**Pseudomonas aeruginosa Type VI secretion system tube protein Hcp (PA14_34030)**

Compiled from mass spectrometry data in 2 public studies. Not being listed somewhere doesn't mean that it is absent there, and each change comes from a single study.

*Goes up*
Pseudomonas aeruginosa UCBPP-PA14 cells in MOPS minimal medium | transition to carbon starvation (immediately after switch) vs 48 h nitrogen starvation | 5x (n=4)

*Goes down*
Pseudomonas aeruginosa PA14 cultures | SsoPox W263I lactonase vs inactive SsoPox 5A8 | 8.3x (n=4)
Pseudomonas aeruginosa PA14 cultures | SsoPox W263I plus GcL lactonases vs inactive SsoPox 5A8 | 7.1x (n=4)